# Acetyl-CoA

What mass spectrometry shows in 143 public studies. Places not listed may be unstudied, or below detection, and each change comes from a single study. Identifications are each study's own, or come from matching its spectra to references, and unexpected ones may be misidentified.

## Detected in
- liver (Mus musculus): 14 studies
- infected red blood cells (Plasmodium falciparum with Homo sapiens): 10 studies
- K562 cells (Homo sapiens): 6 studies
- kidney (Mus musculus): 6 studies
- heart (Mus musculus): 6 studies
- liver (Rattus norvegicus): 5 studies
- cultured cells (Escherichia coli): 4 studies
- left ventricle (Homo sapiens): 4 studies
- cultured cells (Synechococcus elongatus): 4 studies
- MDA-MB-231 cells (Homo sapiens): 3 studies
- cultured cells (Saccharomyces cerevisiae): 3 studies
- larva (Danio rerio): 2 studies
- right ventricle (Homo sapiens): 2 studies
- brain (Mus musculus): 2 studies
- lung fibroblasts (Mus musculus): 2 studies
- brown adipose tissue (Mus musculus): 2 studies
- CD8+ T cells (Mus musculus): 2 studies
- 3T3-L1 cells (Mus musculus): 2 studies
- small intestine (Mus musculus): 2 studies
- frontal cortex (Mus musculus): 2 studies
- right ventricle (Rattus norvegicus): 2 studies
- heart (Rattus norvegicus): 2 studies
- cultured cells (Bifidobacterium longum): 1 study
- whole animal (Caenorhabditis elegans): 1 study
- L1 larva (Caenorhabditis elegans): 1 study
- MDCK cells (Canis lupus familiaris): 1 study
- embryo (Danio rerio): 1 study
- liver (Danio rerio): 1 study
- glioma cells (Homo sapiens): 1 study
- small airway epithelial cells (Homo sapiens): 1 study
- small airway epithelial cells (Homo sapiens with Human metapneumovirus): 1 study
- small airway epithelial cells (Homo sapiens with Human respiratory syncytial virus): 1 study
- lung fibroblasts (Homo sapiens): 1 study
- HepG2 cells (Homo sapiens): 1 study
- blood plasma (Homo sapiens): 1 study
- HTR-8/SVneo cells (Homo sapiens): 1 study
- fibroblasts (Homo sapiens): 1 study
- HT-1080 cells (Homo sapiens): 1 study
- HK-2 cells (Homo sapiens): 1 study
- 786-O cells (Homo sapiens): 1 study
- 786-M1A cells (Homo sapiens): 1 study
- 786-M2A cells (Homo sapiens): 1 study
- MOLM-13 cells (Homo sapiens): 1 study
- neutrophils (Homo sapiens): 1 study
- UOK262 cells (Homo sapiens): 1 study
- amniotic fluid (Homo sapiens): 1 study
- prostate tumor xenograft (Homo sapiens with Mus musculus): 1 study
- SGBS cells (Homo sapiens): 1 study
- SGBS adipocytes (Homo sapiens): 1 study
- colorectal cancer cells (Homo sapiens): 1 study
- esophagus (Homo sapiens): 1 study
- xenograft tumor (Homo sapiens with Mus musculus): 1 study
- cortical organoids (Homo sapiens): 1 study
- JHOC-5 cells (Homo sapiens): 1 study
- BT-474 cells (Homo sapiens): 1 study
- U2OS cells (Homo sapiens): 1 study
- CAL-120 cells (Homo sapiens): 1 study
- HCC1806 cells (Homo sapiens): 1 study
- Hs 578T cells (Homo sapiens): 1 study
- MCF7 cells (Homo sapiens): 1 study
- MDA-MB-468 cells (Homo sapiens): 1 study
- SUM159PT cells (Homo sapiens): 1 study
- lymphoblastoid cells (Homo sapiens): 1 study
- iPSC-derived cardiomyocytes (Homo sapiens): 1 study
- MIA PaCa-2 cells (Homo sapiens): 1 study
- SEM cells (Homo sapiens): 1 study
- A549 cells (Homo sapiens): 1 study
- H1299 cells (Homo sapiens): 1 study
- HEK293T cells (Homo sapiens): 1 study
- clear cell renal cell carcinoma (Homo sapiens): 1 study
- kidney (Homo sapiens): 1 study
- right atrium (Homo sapiens): 1 study
- lymphoblastoid cell lines (Homo sapiens): 1 study
- iPSC-derived neural progenitor cells (Homo sapiens): 1 study
- iPSC-derived forebrain neurons (Homo sapiens): 1 study
- iPSC-derived forebrain excitatory neurons (Homo sapiens): 1 study
- 143B cells (Homo sapiens): 1 study
- 143B cells (Homo sapiens with Saccharomyces cerevisiae): 1 study
- NALM-6 cells (Homo sapiens): 1 study
- cecal contents (Mesocricetus auratus): 1 study
- fibroblasts (Mus musculus): 1 study
- feces (Mus musculus with Bacteroides acidifaciens): 1 study
- feces (Mus musculus with Clostridia): 1 study
- lung (Mus musculus): 1 study
- feces (Mus musculus): 1 study
- hematopoietic stem and progenitor cells (Mus musculus): 1 study
- tumor-infiltrating neutrophils (Mus musculus): 1 study
- intestinal epithelial cells (Mus musculus): 1 study
- Fh1fl/fl cells (Mus musculus): 1 study
- Fh1-/- cells (Mus musculus): 1 study
- kidney epithelial cells (Mus musculus): 1 study
- mesenchymal stem cells (Mus musculus): 1 study
- cecal contents (Mus musculus): 1 study
- retina (Mus musculus): 1 study
- choroid plexus (Mus musculus): 1 study
- cultured kidney cells (Mus musculus): 1 study
- fetal brain (Mus musculus): 1 study
- fetal heart (Mus musculus): 1 study
- fetal liver (Mus musculus): 1 study
- placenta (Mus musculus): 1 study
- bone marrow-derived macrophages (Mus musculus): 1 study
- MEL cells (Mus musculus): 1 study
- erythroid progenitor cells (Mus musculus): 1 study
- cecum (Mus musculus): 1 study
- embryonic liver (Mus musculus): 1 study
- embryonic cerebrospinal fluid (Mus musculus): 1 study
- Pfa1 cells (Mus musculus): 1 study
- gastrocnemius muscle (Mus musculus): 1 study
- extensor digitorum longus muscle (Mus musculus): 1 study
- soleus muscle (Mus musculus): 1 study
- lung tumor-derived cell lines (Mus musculus): 1 study
- small cell lung cancer cells (Mus musculus): 1 study
- T cells (Mus musculus): 1 study
- endothelial cells (Ovis aries): 1 study
- cultured cells (Plasmodium falciparum): 1 study
- infected red blood cells (Plasmodium falciparum): 1 study
- cultured cells (Porphyromonas gingivalis): 1 study
- retina (Rattus norvegicus): 1 study
- hippocampus (Rattus norvegicus): 1 study
- gastrocnemius muscle (Rattus norvegicus): 1 study
- kidney (Rattus norvegicus): 1 study
- lung (Rattus norvegicus): 1 study
- brown adipose tissue (Rattus norvegicus): 1 study
- white adipose tissue (Rattus norvegicus): 1 study
- adult female worms (Schistosoma mansoni): 1 study
- cultured cells (Trypanosoma brucei brucei): 1 study
- small intestine contents (microbial community with Mus musculus): 1 study
- cecal contents (microbial community with Mus musculus): 1 study
- feces (microbial community with Mus musculus): 1 study

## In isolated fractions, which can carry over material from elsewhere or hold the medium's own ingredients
- BT-474 cells, culture medium (Homo sapiens): 1 study
- mesenchymal stem cells, cytosol (Mus musculus): 1 study
- mesenchymal stem cells, mitochondria (Mus musculus): 1 study
- reactor water, culture medium (microbial community): 1 study

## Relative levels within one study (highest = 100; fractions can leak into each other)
- Mus musculus: liver 100, heart 29, kidney 23, lung 3

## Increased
- mouse 3T3-L1 cells; day 7 of differentiation vs day 0, control siRNA: 7.1x (n=3)
- mouse bone marrow-derived macrophages; LPS (3 h) vs untreated, wild type: 1.6x (n=4)
- mouse bone marrow-derived macrophages; LPS (6 h) vs untreated, wild type: 1.7x (n=4)
- mouse bone marrow-derived macrophages; LPS (12 h) vs untreated, wild type: 2.7x (n=4)
- mouse bone marrow-derived macrophages; LPS (18 h) vs untreated, wild type: 3.1x (n=4); this study has 3 more such comparisons
- human BT-474 breast cancer cells; 5 uM TVB-2640 vs untreated: 2x (n=3)
- human BT-474 breast cancer cells; 200 nM GSK2194069 vs vehicle control: 1.6x (n=3)
- human BT-474 breast cancer cells; 500 nM GSK2194069 vs vehicle control: 1.7x (n=3)
- Synechococcus elongatus PCC 11801 cells grown at 1% CO2; OgdA/SsaD/PEPC succinate-producing strain vs wild type: 1.6x (n=3)
- Vibrio cholerae cells grown in LB medium; gltA deletion vs wild type, both with empty control plasmid, stationary phase: 45x (n=3)
- Staphylococcus aureus UAMS-1 cells grown in TSB with 14 mM glucose; codY mutant vs wild type, 6 h: 2.4x (n=3)
- lineage-depleted erythroid progenitor cells from E14.5 mouse fetal liver, expanded in culture; SHIN1 plus inosine vs SHIN1 alone (48 h): 2.5x (n=3)
- mouse fibroblast cells; clock mutant knockout vs control: 1.6x (n=4)
- heart of adult female NSG mice; Fasnall (6 h) vs control: 2.6x (n=3)
- human HT1080 cells; ML210 (10 µM, 2 h) vs DMSO: 1.7x (n=3)
- human HTR-8/SVneo trophoblast cells; DCVC (12 h) vs untreated: 2.4x (n=5)
- purified 3D7 Plasmodium falciparum-infected human red blood cells; TCMDC-124553 (10x IC50, 2.5 h) vs no drug: 1.6x (n=3)
- L1 larvae of Caenorhabditis elegans; starvation (4 h) vs feeding (4 h), both empty vector RNAi: 2x (n=3)
- whole 7-day-old zebrafish larvae; ndufs2-/- vs wild type: 1.9x (n=3)
- right ventricular free wall of adult male rats; SC144 vs vehicle, both in monocrotaline rats: 2.7x (n=10)
- human SGBS cells during adipogenic differentiation; day 6 vs day 0 of adipogenic differentiation: 3.2x (n=6)
- human SGBS cells during adipogenic differentiation; day 9 vs day 0 of adipogenic differentiation: 6x (n=6)
- human SGBS cells during adipogenic differentiation; day 12 vs day 0 of adipogenic differentiation: 5.7x (n=6)
- human SGBS cells differentiated in culture into adipocytes; rosiglitazone vs untreated differentiation: 12x (n=4)
- small intestine of adult mice; cysteine-rich diet vs purified control diet: 1.5x (n=7)

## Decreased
- mouse 3T3-L1 cells; Idh3b siRNA vs control siRNA, day 7 of differentiation: 2.7x (n=3)
- blood plasma of Malian individuals infected with Plasmodium falciparum; febrile malaria in transmission season vs asymptomatic infection at end of dry season: 4.7x (n=12)
- human BT-474 breast cancer cells; 40 µM rotenone vs untreated (24 h): 1.6x (n=3)
- human BT-474 breast cancer cells; 1 µM rotenone vs untreated (24 h): 1.6x (n=3)
- human BT-474 breast cancer cells (intracellular metabolites); 5 mM dimethylmalonate vs untreated: 1.7x (n=3)
- activated splenic naive CD8+ T cells from male C57BL/6J mice, cultured with anti-CD3, anti-CD28 and IL-2 for 24 h; G6pd knockout vs G6pd control: 30x (n=3)
- activated splenic CD8+ T cells from mice, cultured 24 h with anti-CD3, anti-CD28 and IL-2; Pgd knockout vs Pgd flox/flox control: 1.9x (n=3)
- cecal contents of mice; 36 °C vs 22 °C ambient temperature for 7 days: 1.9x (n=10)
- met6 knockout Saccharomyces cerevisiae CEN.PK cells; 15 h methionine removal vs 0 h (methionine-supplemented): 2.3x (n=3)
- SAM1 SAM2 double-knockout Saccharomyces cerevisiae cells (CEN.PK); 15 h after SAM withdrawal vs 0 h: 2.4x (n=3)
- lineage-depleted erythroid progenitor cells from E14.5 mouse fetal liver, expanded in culture; SHIN1 (48 h) vs vehicle: 2.6x (n=3)
- cultured human fibroblasts from patients; 5 days low serum vs standard culture, patient fibroblasts: 1.7x (n=7)
- cultured human fibroblasts from patients; 5 days low serum vs standard culture, control fibroblasts: 1.7x (n=7)
- trophozoite-stage Plasmodium falciparum-infected human red blood cells; atovaquone (10x IC50, 2.5 h) vs untreated, drug-sensitive D6 strain: 2.9x (n=3)
- magnetically enriched Plasmodium falciparum 3D7-infected human red blood cells in culture; MMV019721 (10x IC50, 2.5 h) vs untreated: 4.1x (n=6)
- magnetically enriched Plasmodium falciparum 3D7-infected human red blood cells in culture; MMV084978 (10x IC50, 2.5 h) vs untreated: 7.8x (n=6)
- purified 3D7 Plasmodium falciparum-infected human red blood cells; MMV1578884 (10x IC50, 2.5 h) vs no drug: 1.9x (n=3)
- human K562 cells; SHIN1 (1.25 uM, 48 h) vs vehicle, both in 2000 nM folic acid: 1.8x (n=3)
- human K562 cells; 100 nM folic acid for 8 days vs 2,000 nM folic acid: 1.5x (n=3)
- liver of adult male C57BL/6J mice fasted 16 h and then fed a liquid diet; streptozotocin-induced diabetes vs non-diabetic, both on normal control diet: 1.8x (n=8)
- liver of adult female NSG mice; Fasnall (15 min) vs control: 1.5x (n=3)
- liver of male obese-prone CD Sprague Dawley rats fed a high-fat/high-sucrose diet; GalNAc-siChREBP vs GalNAc-siCtrl: 1.7x (n=4)
- mouse erythroleukemia (MEL) cells; GF109203X vs vehicle, both at 100 nM folic acid: 1.6x (n=4)
- human MOLT16 leukemia cells; BCS vs vehicle: 2x (n=3)
- right ventricular free wall of adult male rats; monocrotaline with vehicle vs control: 1.7x (n=10)
- small cell lung cancer cells derived from Rb1/Trp53 floxed (RP) mouse tumours; ASCL1-high neuroendocrine floaters vs ASCL1-low non-neuroendocrine stickers: 2.1x (n=10)
- CD3/CD28-activated OT-1 T cells from mouse splenocytes; E8I-Cre ATF4 transgene expression vs no-Cre control: 4.9x (n=4)

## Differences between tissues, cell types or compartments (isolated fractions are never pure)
- Mus musculus; kidney vs liver: 5.3x lower (n=3)
- Mus musculus; kidney vs liver: 4.2x lower (n=3)
- Mus musculus; kidney vs heart: 1.7x lower (n=8)
- Mus musculus; liver vs heart: 2.7x higher (n=8)
- Mus musculus; lung vs heart: 9.6x lower (n=7)